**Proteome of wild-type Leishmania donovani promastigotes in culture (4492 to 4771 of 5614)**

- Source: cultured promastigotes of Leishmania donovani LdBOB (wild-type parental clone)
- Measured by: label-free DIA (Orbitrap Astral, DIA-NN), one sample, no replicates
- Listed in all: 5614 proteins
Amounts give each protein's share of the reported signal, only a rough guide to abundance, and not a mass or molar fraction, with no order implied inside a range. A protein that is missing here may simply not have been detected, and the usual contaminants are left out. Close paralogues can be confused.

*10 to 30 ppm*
- CGC20_10090 (Signal recognition particle receptor subunit beta)
- CGC20_11210 (Alpha/beta hydrolase family protein)
- CGC20_13470 (Copine family protein)
- CGC20_14180 (50S ribosome-binding GTPase family protein)
- CGC20_14695 (Tetratricopeptide repeat family protein)
- CGC20_15075 (Hypothetical_protein_conserved)
- CGC20_15685 (ADP-ribosylation factor family protein)
- CGC20_16765 (Hypothetical_protein_conserved)
- CGC20_18330 (Hypothetical_protein_conserved)
- CGC20_18500 (Hypothetical_protein_conserved)
- CGC20_20475 (Defective in cullin neddylation protein)
- CGC20_21495 (NAD-dependent protein deacylase)
- CGC20_21990 (Hypothetical_protein_conserved)
- CGC20_23035 (Hypothetical_protein_conserved)
- CGC20_24140 (NADH dehydrogenase [ubiquinone] flavoprotein 1, mitochondrial)
- CGC20_24745 (Hypothetical_protein_conserved)
- CGC20_26070 (PfkB carbohydrate kinase family protein)
- CGC20_28500 (Hypothetical_protein_conserved)
- CGC20_28565 (Calcineurin-like phosphoesterase domain family protein)
- CGC20_2905 (Uncharacterized protein)
- CGC20_30950 (Hypothetical_protein_conserved)
- CGC20_33015 (Oxidoreductase NAD-binding domain family protein)
- CGC20_38395 (Hypothetical_protein_conserved)
- CGC20_39005 (Zinc finger, C3HC4 type (RING finger) containing protein, putative)
- CGC20_4230 (Thymidylate kinase family protein)
- CGC20_5445 (Hypothetical_protein_conserved)
- CGC20_7575 (Mitochondrial carrier family protein)
- CGC20_8175 (Palmitoyltransferase)
- CGC20_8585 (Eukaryotic initiation factor 4E family protein)
- CGC21_0040 (Uncharacterized protein)
- CGC21_10975 (Ig-like domain-containing protein)
- CGC21_11625 (Leucine Rich repeat family protein)
- CGC21_13235 (TPR repeat family protein)
- CGC21_13370 (Serine/threonine-protein phosphatase)
- CGC21_13615 (Small nuclear RNA-activating protein)
- CGC21_13655 (Cyclin-e binding protein 1-like protein)
- CGC21_14755 (Methionine synthase reductase)
- CGC21_15110 (Selenide, water dikinase)
- CGC21_15500 (Uncharacterized protein)
- CGC21_15790 (Ubiquitin-like domain-containing protein)
- CGC21_15880 (Uncharacterized protein)
- CGC21_16115 (Uncharacterized protein)
- CGC21_16295 (IQ calmodulin-binding motif containing protein, putative)
- CGC21_16355 (Protein kinase domain family protein)
- CGC21_16490 (Ubiquitin-conjugating enzyme E2, Putative)
- CGC21_16535 (Short chain dehydrogenase family protein)
- CGC21_16765 (Uncharacterized protein)
- CGC21_17415 (EF-hand domain containing protein, putative)
- CGC21_17600 (Uncharacterized protein)
- CGC21_17610 (Leucine Rich repeat family protein)
- CGC21_1795 (Nonspecific lipid-transfer protein, putative)
- CGC21_1890 (Flavin-binding monooxygenase-like family protein)
- CGC21_20050 (V-type proton ATPase subunit a)
- CGC21_20200 (Uncharacterized protein)
- CGC21_20240 (Peptide deformylase)
- CGC21_20280 (Uncharacterized protein)
- CGC21_20430 (Paraflagellar Rod Proteome Component 9, putative)
- CGC21_20885 (AMP deaminase, putative)
- CGC21_21855 (Protein kinase domain family protein)
- CGC21_22350 (Protein kinase domain family protein)
- CGC21_22735 (Serine esterase (DUF676), putative)
- CGC21_23165 (DDRGK domain containing protein, putative)
- CGC21_23745 (Kinetoplastid kinetochore protein 4, putative)
- CGC21_23795 (Uncharacterized protein)
- CGC21_24085 (Uncharacterized protein)
- CGC21_24090 (MYND finger/SET domain containing protein, putative)
- CGC21_24120 (2,4-dienoyl-coa reductase-like protein)
- CGC21_24315 (Uncharacterized protein)
- CGC21_24570 (Putative snoRNA binding domain family protein)
- CGC21_24940 (JAB1/Mov34/MPN/PAD-1 ubiquitin protease family protein)
- CGC21_25840 (Rhodanese domain-containing protein)
- CGC21_25885 (Uncharacterized protein)
- CGC21_26055 (LisH domain-containing protein)
- CGC21_26195 (Uncharacterized protein)
- CGC21_26205 (IQ calmodulin-binding motif family protein)
- CGC21_26570 (Serine/threonine-protein phosphatase)
- CGC21_26985 (Uncharacterized protein)
- CGC21_26995 (Phosphatidylinositol 3-and 4-kinase family protein)
- CGC21_2730 (Tyrosine phosphatase family protein)
- CGC21_27665 (Hypothetical_protein_conserved)
- CGC21_28535 (Hypothetical_protein_conserved)
- CGC21_28720 (5-demethoxyubiquinone hydroxylase, mitochondrial)
- CGC21_29430 (Uncharacterized protein)
- CGC21_30195 (Uncharacterized protein)
- CGC21_31725 (Regulator of chromosome condensation (RCC1) repeat family protein)
- CGC21_32175 (Uncharacterized protein)
- CGC21_32435 (Uncharacterized protein)
- CGC21_32875 (RING-type domain-containing protein)
- CGC21_32895 (Uncharacterized conserved protein (DUF2036), putative)
- CGC21_33115 (AMP-binding enzyme family protein)
- CGC21_33325 (Uncharacterized protein)
- CGC21_33810 (non-specific serine/threonine protein kinase)
- CGC21_36685 (Uncharacterized protein)
- CGC21_36970 (Nucleotide-diphospho-sugar transferase family protein)
- CGC21_37680 (Uncharacterized protein)
- CGC21_37720 (Mitochondrial RNA binding complex 1 subunit)
- CGC21_37885 (WD domain, G-beta repeat family protein)
- CGC21_37920 (QA-SNARE protein putative)
- CGC21_38095 (SKP1-like protein)
- CGC21_4015 (Uncharacterized protein)
- CGC21_4095 (Hypothetical_protein_conserved)
- CGC21_4160 (Amidase family protein)
- CGC21_4400 (Rab-GTPase-TBC domain containing protein, putative)
- CGC21_4680 (Ion channel family protein)
- CGC21_5710 (Uncharacterized protein)
- CGC21_6030 (Cupin-like domain family protein)
- CGC21_6395 (DNA polymerase II subunit 2)
- CGC21_6550 (Deubiquitinating enzyme MINDY-3/4 conserved domain-containing protein)
- CGC21_6570 (Uncharacterized protein)
- CGC21_7270 (tRNA N(3)-methylcytidine methyltransferase)
- CGC21_8180 (Uncharacterized protein)
- CGC21_8430 (Uncharacterized protein)
- CGC21_9180 (Uncharacterized protein)
- HAT3 (histone acetyltransferase)
- LDBPK_010240 (DNA excision/repair protein SNF2, putative)
- LDBPK_010410 (DUF4455 domain-containing protein)
- LDBPK_010700 (Uncharacterized protein)
- LDBPK_010840 (Potassium channel subunit-like protein)
- LDBPK_030780 (Uncharacterized protein)
- LDBPK_040120 (Uncharacterized protein)
- LDBPK_040730 (Hypothetical_protein)
- LDBPK_050220 (Dual specificity phosphatase-like protein)
- LDBPK_050440 (Hypothetical_protein_conserved)
- LDBPK_050530 (Kinetoplast-associated protein-like protein)
- LDBPK_051180 (Uncharacterized protein)
- LDBPK_060570 (Uncharacterized protein)
- LDBPK_060750 (Protein AF-9 homolog)
- LDBPK_060920 (Uncharacterized protein)
- LDBPK_060970 (Oxidation resistance protein 1)
- LDBPK_061200 (Anaphase-promoting complex subunit 5)
- LDBPK_070080 (Uncharacterized protein)
- LDBPK_070260 (Mitochondrial calcium uptake 1, putative)
- LDBPK_071230 (Lipoate-protein ligase-like)
- LDBPK_080320 (Isochorismatase-like domain-containing protein)
- LDBPK_090310 (Hypothetical_protein_conserved)
- LDBPK_090530 (Integral membrane protein)
- LDBPK_090870 (ATPase family associated with various cellular activities (AAA), putative)
- LDBPK_091000 (O-phosphoseryl-tRNA(Sec) selenium transferase)
- LDBPK_091520 (DnaJ domain containing protein, putative)
- LDBPK_100790 (Hypothetical_protein_conserved)
- LDBPK_101010 (Uncharacterized protein)
- LDBPK_101300 (Uncharacterized protein)
- LDBPK_110390 (Uncharacterized protein)
- LDBPK_110420 (Chromatin binding protein, putative)
- LDBPK_110460 (Hypothetical_protein_conserved)
- LDBPK_110860 (Sister chromatid cohesion protein)
- LDBPK_111080 (Palmitoyltransferase)
- LDBPK_120110 (FYVE-type domain-containing protein)
- LDBPK_120265 (Integral membrane protein)
- LDBPK_130340 (Uncharacterized protein)
- LDBPK_130720 (Uncharacterized protein)
- LDBPK_130980 (Uncharacterized protein)
- LDBPK_131480 (Integral membrane protein)
- LDBPK_140050 (Cyclic nucleotide-binding domain-containing protein)
- LDBPK_140230 (Exocyst complex component EXOC2/Sec5 N-terminal domain-containing protein)
- LDBPK_140620 (Uncharacterized protein)
- LDBPK_140900 (SNF2 family helicase-like protein, putative)
- LDBPK_150210 (Integral membrane protein)
- LDBPK_150740 (Uncharacterized protein)
- LDBPK_160660 (Uncharacterized protein)
- LDBPK_161260 (REH2 DRSM domain-containing protein)
- LDBPK_170600 (ATPase family associated with various cellular activities (AAA), putative)
- LDBPK_170750 (GRAM domain-containing protein)
- LDBPK_171050 (Phosphorylated CTD interacting factor 1 WW domain containing protein, putative)
- LDBPK_171230 (NOL1/NOP2/sun family, putative)
- LDBPK_180440 (Phosphatidic acid phosphatase, putative)
- LDBPK_181430 (PAP-associated domain-containing protein)
- LDBPK_190160 (Integral membrane protein)
- LDBPK_190380 (WD domain, G-beta repeat, putative)
- LDBPK_191040 (Diacylglycerol kinase catalytic domain family protein)
- LDBPK_200460 (Cell cycle checkpoint protein RAD1-like, putative)
- LDBPK_200470 (TFIIH basal transcription factor subunit)
- LDBPK_200900 (Transcription elongation factor 1 domain-containing protein)
- LDBPK_200990 (Uncharacterized protein)
- LDBPK_201100 (WD domain, G-beta repeat family protein)
- LDBPK_201410 (Pumilio protein, putative)
- LDBPK_201430 (WD domain, G-beta repeat family protein)
- LDBPK_201570 (DUF4456 domain-containing protein)
- LDBPK_211110 (C-CAP/cofactor C-like domain-containing protein)
- LDBPK_211200 (Uncharacterized protein)
- LDBPK_211350 (IQ calmodulin-binding motif containing protein, putative)
- LDBPK_211660 (DUF393 domain-containing protein)
- LDBPK_221190 (Protein arginine methyltransferase NDUFAF7)
- LDBPK_230800 (Exocyst complex component Sec10-like alpha-helical bundle domain-containing protein)
- LDBPK_231790 (Qb-SNARE protein, putative)
- LDBPK_241060 (Uncharacterized protein)
- LDBPK_241180 (DNA-directed RNA polymerase)
- LDBPK_241830 (Hypothetical_protein_conserved)
- LDBPK_242070 (Uncharacterized protein)
- LDBPK_242280 (Integral membrane protein)
- LDBPK_250300 (Diphthine--ammonia ligase)
- LDBPK_250320 (BRCT domain-containing protein)
- LDBPK_250480 (Kringle domain-containing protein)
- LDBPK_251070 (Protein kinase domain family protein)
- LDBPK_251390 (Abnormal spindle-like microcephaly-associated protein ASH domain-containing protein)
- LDBPK_251410 (TAP42-like family protein)
- LDBPK_251550 (Rab3 GTPase-activating protein catalytic subunit)
- LDBPK_251560 (SAM-dependent MTase RsmB/NOP-type domain-containing protein)
- LDBPK_251880 (Uncharacterized protein)
- LDBPK_251910 (Histone RNA hairpin-binding protein RNA-binding domain-containing protein)
- LDBPK_252030 (Kinesin, putative)
- LDBPK_252070 (Protein kinase, putative)
- LDBPK_260030 (Methylmalonyl-coa epimerase-like protein)
- LDBPK_261540 (SNF2 family N-terminal domain/DEAD/DEAH box helicase/Ring finger domain/Zinc finger, C3HC4 type (RING finger)/Helicase conserved C-terminal domain containing protein, putative)
- LDBPK_262120 (Uncharacterized protein)
- LDBPK_270440 (Uncharacterized protein)
- LDBPK_270500 (Calpain-like cysteine peptidase, putative)
- LDBPK_270530 (Uncharacterized protein)
- LDBPK_270630 (Protein kinase domain-containing protein)
- LDBPK_270681 (Uncharacterized protein)
- LDBPK_272080 (Uncharacterized protein)
- LDBPK_280250 (Propionyl-coa carboxylase beta chain, putative)
- LDBPK_280810 (DNA repair protein, putative)
- LDBPK_281360 (BILBO1 N-terminal domain-containing protein)
- LDBPK_281780 (Protein kinase domain-containing protein)
- LDBPK_282490 (Uncharacterized protein)
- LDBPK_282810 (IQ calmodulin-binding motif family protein)
- LDBPK_282840 (Molybdenum cofactor biosynthesis protein, putative)
- LDBPK_283080 (Uncharacterized protein)
- LDBPK_290270 (Tubulin-tyrosine ligase family protein)
- LDBPK_290680 (Phosphate transporter)
- LDBPK_291270 (Integral membrane protein)
- LDBPK_291310 (Uncharacterized protein)
- LDBPK_291750 (Integral membrane protein S linking to the trans Golgi network, putative)
- LDBPK_292060 (Uncharacterized protein)
- LDBPK_292130 (Pentatricopeptide repeat domain family protein)
- LDBPK_300260 (Zn finger protein, putative)
- LDBPK_301690 (Uncharacterized protein)
- LDBPK_301990 (Cyclosome subunit-like protein)
- LDBPK_302230 (Putative ACR, YagE family, putative)
- LDBPK_303400 (Uncharacterized protein)
- LDBPK_310290 (Fe2OG dioxygenase domain-containing protein)
- LDBPK_310400 (Ig-like domain-containing protein)
- LDBPK_311320 (Uncharacterized protein)
- LDBPK_311550 (Uncharacterized protein)
- LDBPK_320390 (Uncharacterized protein)
- LDBPK_320530 (Uncharacterized protein)
- LDBPK_321380 (Uncharacterized protein)
- LDBPK_321960 (Cation efflux family protein)
- LDBPK_322530 (Nsp1-like_C-inal_region_containing_protein_putati ve/Pfam:PF05064)
- LDBPK_323150 (Uncharacterized protein)
- LDBPK_323640 (Uncharacterized protein)
- LDBPK_330430 (Archaic translocase of outer membrane 11 kDa subunit, putative)
- LDBPK_330490 (Uncharacterized protein)
- LDBPK_330690 (Hypothetical_protein_conserved)
- LDBPK_330840 (FCP1 homology domain-containing protein)
- LDBPK_330890 (Uncharacterized protein)
- LDBPK_330900 (Uncharacterized protein)
- LDBPK_331330 (Uncharacterized protein)
- LDBPK_331360 (Major Facilitator Superfamily/Nucleoside H+ symporter/LacY proton/sugar symporter, putative)
- LDBPK_331680 (Hypothetical_protein_conserved)
- LDBPK_332150 (Uncharacterized protein)
- LDBPK_332810 (GRIP domain-containing protein)
- LDBPK_332890 (DUF4520 domain-containing protein)
- LDBPK_341290 (ATP-dependent RNA helicase-like protein)
- LDBPK_342010 (Galactose oxidase, central domain family protein)
- LDBPK_342380 (Uncharacterized protein)
- LDBPK_343640 (Uncharacterized protein)
- LDBPK_343830 (Peptidase family C78, putative)
- LDBPK_350290 (Uncharacterized protein)
- LDBPK_350480 (Protein kinase domain family protein)
- LDBPK_350690 (Streptococcal hemagglutinin-like protein)
- LDBPK_350830 (Uncharacterized protein)
- LDBPK_352010 (Hypothetical_protein_conserved)
- LDBPK_352290 (Uncharacterized protein)
- LDBPK_353970 (Sperm-tail PG-rich repeat, putative)
- LDBPK_354300 (Synaptojanin (N-terminal domain), putative)
- LDBPK_354860 (AMP deaminase)
- LDBPK_354930 (Protein FAM184A/B N-terminal domain-containing protein)
- LDBPK_361090 (Uncharacterized protein)
- LDBPK_361540 (Hypothetical_protein_conserved)
- LDBPK_361550 (Uncharacterized protein)
- LDBPK_362740 (tetrahydrofolate synthase)
- LDBPK_363330 (ATP pyrophosphate-lyase)
- LDBPK_363720 (Squalene/phytoene synthase family protein)
- LDBPK_363820 (Hypothetical_protein_conserved)
- LDBPK_364410 (Arrestin (Or S-antigen), N-terminal domain family protein)
- LDBPK_364760 (Elongation factor-2 kinase-like protein)
- LDBPK_364930 (Alpha/beta hydrolase family protein)
- LDBPK_365910 (Pyridine nucleotide-disulfide oxidoreductase/Thi4 family/FAD dependent oxidoreductase/NAD(P)-binding Rossmann-like domain containing protein, putative)